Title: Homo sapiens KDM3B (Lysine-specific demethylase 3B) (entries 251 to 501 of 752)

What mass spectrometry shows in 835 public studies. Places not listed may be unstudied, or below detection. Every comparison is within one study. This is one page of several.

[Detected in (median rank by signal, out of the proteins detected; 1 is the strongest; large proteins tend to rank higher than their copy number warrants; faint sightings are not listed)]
* ALL-SIL cells [rank 1600 of 3300 (1 study)]
* MOLT-16 cells [rank 1600 of 3400 (1 study)]
* SK-N-SH cells (Homo sapiens with Severe acute respiratory syndrome coronavirus 2) [rank 1900 of 4600 (1 study)]
* Huh7 cells [rank 2400 of 7500 (8 studies, middle half 1800 to 3300)]
* KG-1 cells [rank 2200 of 6000 (1 study)]
* GAMG cells [rank 2400 of 7000 (2 studies, 2000 to 2700)]
* lymphoma cell lines [rank 2700 of 9100 (1 study)]
* LUHMES cells [rank 1900 of 4700 (2 studies, 1600 to 2300)]
* SH-SY5Y cells [rank 2500 of 7500 (12 studies, middle half 1300 to 3100)]
* HSB-2 cells [rank 1600 of 3300 (1 study)]
* cultured cancer cells [rank 2600 of 8300 (1 study)]
* HFFF2 cells [rank 2300 of 6700 (1 study)]
* luminal progenitor cells [rank 2200 of 5800 (1 study)]
* skin-derived mast cells [rank 1800 of 4100 (1 study)]
* MIA PaCa-2 cells [rank 2200 of 6100 (8 studies, middle half 1100 to 2700)]
* SK-N-BE(2) cells [rank 2300 of 6600 (2 studies, 1700 to 3000)]
* oral squamous cell carcinoma [rank 1900 of 4600 (1 study)]
* pancreatic neuroendocrine neoplasm [rank 2400 of 7000 (1 study)]
* MAST109 cells [rank 2700 of 8700 (1 study)]
* SW1463 cells [rank 2700 of 8600 (1 study)]
* peripheral blood leukocytes [rank 1800 of 4100 (1 study)]
* OCI cells [rank 1500 of 2900 (1 study)]
* RT-112 cells [rank 1500 of 2600 (1 study)]
* pericytes [rank 2300 of 6500 (1 study)]
* A549-ACE2 cells [rank 2200 of 5700 (3 studies, 940 to 2900)]
* SW1990 cells [rank 2400 of 7000 (1 study)]
* WM239A cells [rank 2500 of 7200 (1 study)]
* LGG275 astrocytoma cells [rank 2100 of 5300 (1 study)]
* lung [rank 2700 of 8800 (3 studies, 1900 to 3400)]
* SeAx cells [rank 1700 of 3500 (1 study)]
* LNCaP cells [rank 2300 of 6300 (5 studies, 2200 to 3400)]
* MKN45 cells [rank 1400 of 2400 (1 study)]
* bronchial epithelial cells [rank 2000 of 4600 (2 studies, 1000 to 2900)]
* glioblastoma cells [rank 2300 of 6400 (5 studies, 1100 to 4100)]
* pericytes (Homo sapiens with Severe acute respiratory syndrome coronavirus 2) [rank 2400 of 6500 (1 study)]
* LX-2 cells [rank 2500 of 7300 (2 studies, 2500 to 2600)]
* PEER cells [rank 1700 of 3400 (1 study)]
* prostate tumor orthograft (Homo sapiens with Mus musculus) [rank 1500 of 2700 (1 study)]
* pancreatic cancer cells [rank 2500 of 7000 (2 studies, 2300 to 2700)]
* pluripotent stem cells [rank 2200 of 5600 (1 study)]
* MNT-1 cells [rank 2300 of 5800 (2 studies, 1700 to 2900)]
* HEK293T cells [rank 2300 of 5600 (38 studies, middle half 1400 to 2600)]
* MDA-MB-231 cells [rank 2300 of 5700 (21 studies, middle half 1500 to 2900)]
* A549-ACE2 cells (Homo sapiens with Severe acute respiratory syndrome coronavirus 2) [rank 2300 of 5700 (3 studies, 1200 to 2800)]
* brain endothelial cells [rank 2800 of 8500 (1 study)]
* NB4 cells [rank 2100 of 4900 (2 studies, 2000 to 2200)]
* H4 cells [rank 2200 of 5100 (1 study)]
* skin tumor [rank 2500 of 6500 (1 study)]
* NCI-H292 cells [rank 2400 of 6000 (1 study)]
* aortic endothelial cells [rank 2800 of 8600 (1 study)]
* pericytes (Homo sapiens with Human immunodeficiency virus 1 with Severe acute respiratory syndrome coronavirus 2) [rank 2500 of 6500 (1 study)]
* brainstem organoids [rank 1700 of 3000 (1 study)]
* H441 cells [rank 2700 of 7700 (2 studies, 2500 to 3000)]
* SaOS-2 cells [rank 2300 of 5400 (2 studies, 1800 to 2700)]
* KCNR cells [rank 2900 of 8700 (1 study)]
* 22Rv1 cells [rank 2400 of 6000 (5 studies, 1500 to 3700)]
* CD34+ bone marrow cells [rank 2000 of 4100 (1 study)]
* DKFZ-BT66 cells [rank 2400 of 5700 (1 study)]
* U251 cells [rank 2600 of 6600 (2 studies, 2200 to 2900)]
* CD3+ T cells [rank 1700 of 3100 (1 study)]
* PSN1 cells [rank 3000 of 8900 (1 study)]
* HL-60 cells [rank 2300 of 5500 (4 studies, 1700 to 3000)]
* dermal microvascular endothelial cells [rank 2600 of 6700 (2 studies, 2300 to 2900)]
* Patu-T cells [rank 1700 of 2800 (1 study)]
* HMC3 cells [rank 2900 of 8100 (2 studies, 1800 to 3900)]
* mobilized peripheral blood CD34+ cells [rank 2900 of 8300 (1 study)]
* MV4-11 cells [rank 2500 of 6300 (6 studies, 1400 to 3100)]
* hTERT RPE-1 cells [rank 2900 of 7800 (2 studies, 1300 to 4400)]
* enteroids [rank 2600 of 6300 (1 study)]
* KMS-34 cells [rank 2200 of 4700 (1 study)]
* pancreatic cancer cell lines [rank 1900 of 3500 (1 study)]
* RPMI-8226 cells [rank 2500 of 6200 (2 studies, 2200 to 2900)]
* double-positive cells [rank 2500 of 5800 (1 study)]
* chronic lymphocytic leukemia cells [rank 1800 of 3000 (1 study)]
* LS174T cells [rank 2200 of 4700 (2 studies, 1900 to 2600)]
* A375 cells [rank 2500 of 6000 (12 studies, middle half 2300 to 3000)]
* HaCaT cells [rank 3000 of 8400 (3 studies, 2700 to 3400)]
* SK-OV-3 cells [rank 2000 of 3900 (3 studies, 2000 to 3200)]
* melanoma [rank 2800 of 7400 (2 studies, 1400 to 4200)]
* midbrain organoids [rank 2600 of 6300 (1 study)]
* 451Lu cells [rank 2100 of 4000 (1 study)]
* anterior lens capsule [rank 2400 of 5500 (1 study)]
* kidney tubular epithelial cells [rank 3200 of 9200 (1 study)]
* thymus [rank 1800 of 3100 (1 study)]
* adrenal gland [rank 2700 of 6900 (2 studies, 2500 to 2900)]
* OPM-2 cells [rank 3000 of 8100 (1 study)]
* iPSC-derived neurons [rank 2700 of 6800 (6 studies, 860 to 4000)]
* SNU-387 cells [rank 2600 of 6300 (2 studies, 1100 to 4200)]
* blood neutrophils [rank 2100 of 4100 (3 studies, 1900 to 2300)]
* HPAF-II cells [rank 2300 of 4900 (1 study)]
* brain [rank 2700 of 6300 (1 study)]
* HEK293 Flp-In cells [rank 3100 of 8400 (1 study)]
* neurons [rank 2500 of 5800 (1 study)]
* leukemic stem/progenitor cells [rank 3000 of 7800 (1 study)]
* KM12 cells [rank 2500 of 5500 (2 studies, 2000 to 2900)]
* DKFZ-BT40 cells [rank 2500 of 5600 (1 study)]
* kidney endothelial cells [rank 3100 of 8500 (1 study)]
* SQ20B cells [rank 1900 of 3200 (1 study)]
* fibroblasts (Homo sapiens with human cytomegalovirus) [rank 2700 of 6600 (1 study)]
* 2102Ep cells [rank 1900 of 3200 (1 study)]
* CD4+ T cells [rank 3000 of 7700 (2 studies, 1700 to 4300)]
* ChiPS4 cells [rank 2100 of 3900 (1 study)]
* lung endothelial cells [rank 3100 of 8500 (1 study)]
* A2780 cells [rank 2900 of 7300 (3 studies, 2300 to 3100)]
* breast tumor [rank 2400 of 4900 (3 studies, 2400 to 3300)]
* cortical plate [rank 1700 of 2600 (1 study)]
* OE33 cells [rank 2500 of 5500 (1 study)]
* SiHa cells (Homo sapiens with Human papillomavirus type 16) [rank 2200 of 3900 (1 study)]
* HMy2.C1R cells [rank 3000 of 7700 (1 study)]
* A1847 cells [rank 2300 of 4400 (1 study)]
* cortical organoids [rank 2400 of 4900 (3 studies, 900 to 2600)]
* MEG-01 cells [rank 3000 of 7300 (2 studies, 2600 to 3400)]
* SW620 cells [rank 2800 of 6700 (4 studies, 2100 to 3700)]
* intestinal epithelial cell monolayers [rank 2600 of 5500 (1 study)]
* pancreas [rank 2800 of 6200 (3 studies, 2100 to 4200)]
* RD cells [rank 3100 of 7700 (2 studies)]
* MRC-5 cells [rank 2700 of 5900 (1 study)]
* NCI-H1975 cells [rank 3100 of 7900 (1 study)]
* lung tumor [rank 2900 of 6600 (3 studies, 910 to 4100)]
* DLD-1 cells [rank 2300 of 4200 (8 studies, middle half 2000 to 2700)]
* frontal lobe [rank 1900 of 3000 (1 study)]
* MRC-5 cells (Homo sapiens with Simian adenovirus Y25 with Severe acute respiratory syndrome coronavirus 2) [rank 2700 of 5900 (1 study)]
* AC16 cells [rank 2800 of 6500 (2 studies, 2800 to 2900)]
* BE(2)-C cells [rank 2600 of 5400 (2 studies, 1800 to 3500)]
* EA.hy926 cells [rank 3100 of 7900 (2 studies, 2800 to 3500)]
* HBEC3-KT cells [rank 2400 of 4600 (1 study)]
* HFFF2 cells (Homo sapiens with Human betaherpesvirus 5) [rank 2900 of 6800 (1 study)]
* MFM223 and MDA-MB-231 cells [rank 3000 of 6900 (1 study)]
* T-REx-293 cells [rank 3000 of 7100 (2 studies, 2600 to 3400)]
* H1299 cells [rank 3100 of 7500 (2 studies, 2900 to 3300)]
* ovarian tumor [rank 3100 of 7300 (3 studies, 1700 to 3600)]
* MelJuSo cells [rank 2900 of 6700 (1 study)]
* lung microvascular endothelial cells [rank 2500 of 4600 (1 study)]
* liver endothelial cells [rank 3300 of 8400 (1 study)]
* monocyte-derived mature dendritic cells (Homo sapiens with Human alphaherpesvirus 1) [rank 2300 of 3900 (1 study)]
* OVCAR-3 cells [rank 3400 of 8700 (2 studies, 2500 to 4300)]
* Capan-2 cells [rank 2600 of 4900 (1 study)]
* H1792 cells [rank 2000 of 2900 (1 study)]
* HUVEC [rank 3000 of 6500 (5 studies, 2600 to 3700)]
* HEK293T cells (Homo sapiens with Severe acute respiratory syndrome coronavirus 2) [rank 2700 of 5200 (1 study)]
* kidney organoids [rank 2300 of 3800 (2 studies, 1600 to 2900)]
* breast [rank 3000 of 6600 (2 studies, 2100 to 3900)]
* astrocytes (Homo sapiens with Human immunodeficiency virus 1 with Severe acute respiratory syndrome coronavirus 2) [rank 2800 of 5600 (1 study)]
* RCC4 cells [rank 3000 of 6300 (1 study)]
* AML cells [rank 2800 of 5800 (4 studies, 1200 to 3500)]
* kidney tubulointerstitium [rank 3100 of 6800 (1 study)]
* telencephalic organoids [rank 2900 of 5900 (1 study)]
* teratoma [rank 2200 of 3400 (1 study)]
* A549-ACE2 cells (Homo sapiens with Severe acute respiratory syndrome-related coronavirus) [rank 2800 of 5700 (1 study)]
* monocytes [rank 2300 of 3900 (1 study)]
* MO3.13 cells [rank 2100 of 3100 (1 study)]
* iPSC-derived endothelial cells [rank 3100 of 6700 (1 study)]
* cancer-associated fibroblasts [rank 3100 of 6700 (2 studies, 1700 to 4400)]
* memory T cells [rank 2800 of 5500 (1 study)]
* colon [rank 2500 of 4400 (2 studies)]
* BLM cells [rank 3400 of 7700 (1 study)]
* iPSC-derived astrocytes [rank 3200 of 6900 (3 studies, 2200 to 3400)]
* 143B cells [rank 2600 of 4500 (1 study)]
* differentiated neurons [rank 2200 of 3200 (1 study)]
* brain microvascular endothelial cells [rank 2800 of 5100 (4 studies, 2300 to 3400)]
* HUVEC-CS cells [rank 3000 of 5900 (1 study)]
* colorectal tumor [rank 3900 of 10000 (1 study)]
* HFFF-TERT fibroblasts (Homo sapiens with human cytomegalovirus) [rank 2900 of 5800 (1 study)]
* astrocytes (Homo sapiens with Severe acute respiratory syndrome coronavirus 2) [rank 2900 of 5600 (1 study)]
* iPSC-derived midbrain progenitor cells [rank 3200 of 6700 (1 study)]
* lung adenocarcinoma cells [rank 3300 of 7100 (2 studies, 2200 to 4300)]
* astrocytes [rank 2900 of 5600 (1 study)]
* CD4+CCR6+ T cells [rank 2800 of 5000 (1 study)]
* cardiac endothelial cells [rank 3600 of 8400 (1 study)]
* cardiac organoids [rank 2800 of 5200 (2 studies, 2500 to 3200)]
* Huh1 cells [rank 3000 of 5900 (2 studies, 2200 to 3800)]
* AMO-1 cells [rank 2900 of 5300 (1 study)]
* PC-3 cells [rank 3200 of 6600 (8 studies, middle half 2900 to 3600)]
* naive T cells [rank 2900 of 5400 (1 study)]
* kidney tubules [rank 2800 of 5000 (1 study)]
* A375R cells [rank 3000 of 5600 (1 study)]
* iPSC-derived microglia [rank 3300 of 6700 (2 studies, 3000 to 3600)]
* SK-MEL-147 cells [rank 3600 of 8000 (1 study)]
* Caki-1 cells [rank 2300 of 3400 (1 study)]
* prostate cancer cells [rank 3700 of 8400 (2 studies, 2800 to 4600)]
* hepatic progenitor cells [rank 2400 of 3400 (1 study)]
* N/TERT keratinocytes [rank 2800 of 4700 (1 study)]
* HPNE cells [rank 2900 of 4900 (1 study)]
* bronchial epithelial cells (Homo sapiens with Severe acute respiratory syndrome coronavirus 2) [rank 3000 of 5400 (1 study)]
* SK-MEL-2 cells [rank 3300 of 6600 (1 study)]
* BJ-5ta cells [rank 3300 of 6400 (1 study)]
* IGROV1 cells [rank 2900 of 5200 (1 study)]
* pancreatic tumor [rank 3700 of 8200 (2 studies, 3600 to 3800)]
* T cells [rank 2900 of 5100 (3 studies, 2500 to 3100)]
* bronchial epithelial cells (Homo sapiens with Severe acute respiratory syndrome-related coronavirus) [rank 3000 of 5400 (1 study)]
* SK-N-BE(2)-C cells [rank 2800 of 4700 (1 study)]
* liver sinusoidal endothelial cells [rank 3400 of 6800 (1 study)]
* BT40 cells [rank 2800 of 4600 (1 study)]
* blood outgrowth endothelial cells [rank 3800 of 8300 (1 study)]
* keratinocytes [rank 2600 of 4000 (2 studies)]
* cholangiocytes [rank 3600 of 7500 (1 study)]
* ovarian carcinoma [rank 2800 of 4400 (1 study)]
* HepG2 cells [rank 3400 of 6400 (18 studies, middle half 2400 to 3800)]
* exocrine pancreas [rank 3200 of 5800 (2 studies, 2100 to 4300)]
* DU145 cells [rank 3300 of 6200 (2 studies, 2500 to 4200)]
* K029A cells [rank 3400 of 6600 (1 study)]
* KGN cells [rank 2700 of 4100 (1 study)]
* granulosa cells [rank 3200 of 5700 (1 study)]
* monocyte-derived mature dendritic cells [rank 2700 of 3900 (1 study)]
* HCT-15 cells [rank 3100 of 5400 (1 study)]
* monocyte-derived mature dendritic cells (Homo sapiens with Human alphaherpesvirus 2) [rank 2700 of 3800 (1 study)]
* colorectal adenoma [rank 3100 of 5200 (2 studies, 2900 to 3300)]
* exocrine pancreas parenchyma [rank 3300 of 5900 (1 study)]
* esophagus [rank 3300 of 5900 (2 studies, 2900 to 3700)]
* iPSC-derived macrophages [rank 3700 of 7200 (2 studies, 3300 to 4000)]
* Burkitt lymphoma tumor [rank 3000 of 4900 (1 study)]
* placenta barrier model [rank 3600 of 7000 (1 study)]
* HFF-1 cells [rank 3700 of 7200 (2 studies, 3300 to 4000)]
* HaCaT cells (Homo sapiens with Human alphaherpesvirus 1) [rank 3300 of 5800 (1 study)]
* LPS141 cells [rank 3600 of 6600 (1 study)]
* organotypic epidermis [rank 3600 of 6700 (1 study)]
* dermal lymphatic endothelial cells [rank 3000 of 4600 (1 study)]
* Huh7 xenograft tumor (Homo sapiens with Mus musculus) [rank 3000 of 4400 (1 study)]
* pancreatic stellate cells [rank 2900 of 4200 (1 study)]
* Panc-1 cells [rank 3700 of 6600 (5 studies, 1300 to 3700)]
* iPSC-derived cardioids [rank 3100 of 4600 (1 study)]
* MM.1S cells [rank 3500 of 5900 (7 studies, 730 to 4200)]
* U-87 MG cells [rank 4000 of 7900 (2 studies)]
* HFF-1 cells (Homo sapiens with Human betaherpesvirus 5) [rank 3200 of 5100 (1 study)]
* KM12C cells [rank 3700 of 6800 (1 study)]
* liver metastasis [rank 3800 of 7000 (1 study)]
* pancreatic stroma [rank 3400 of 5300 (1 study)]
* dentate gyrus [rank 3200 of 4900 (1 study)]
* skin fibroblasts [rank 3500 of 5700 (3 studies, 1300 to 4300)]
* induced hepatocytes [rank 3600 of 5900 (1 study)]
* transplanted colon organoids [rank 3200 of 4700 (1 study)]
* right atrium [rank 3400 of 5200 (1 study)]
* KURAMOCHI cells [rank 3300 of 5100 (1 study)]
* choroid plexus organoids [rank 3700 of 6300 (1 study)]
* KM12SM cells [rank 3900 of 6700 (1 study)]
* pancreatic islets [rank 4000 of 6900 (1 study)]
* SET-2 cells [rank 3700 of 5900 (1 study)]
* synovial membrane [rank 4000 of 7000 (1 study)]
* NCI-H2030 cells [rank 3600 of 5600 (2 studies, 3400 to 3800)]
* kidney cortex [rank 3800 of 6200 (1 study)]
* N/TERT-1 keratinocytes [rank 4000 of 6900 (1 study)]
* NIH:OVCAR-3 cells [rank 3400 of 4900 (1 study)]
* blastocyst [rank 3700 of 5800 (1 study)]
* jejunal enteroids [rank 4000 of 6700 (1 study)]
* endothelial colony forming cells [rank 4500 of 8300 (1 study)]
* dermal fibroblasts [rank 4000 of 6400 (3 studies, 1300 to 4500)]
* intestinal organoid monolayers (Homo sapiens with microbial community) [rank 4100 of 6300 (1 study)]
* iPSC-derived dopaminergic neurons [rank 4800 of 8800 (1 study)]
* colon goblet cells [rank 4200 of 6800 (1 study)]
* OV81.2 cells [rank 4400 of 7200 (1 study)]
* IMR-90 cells [rank 4500 of 7500 (1 study)]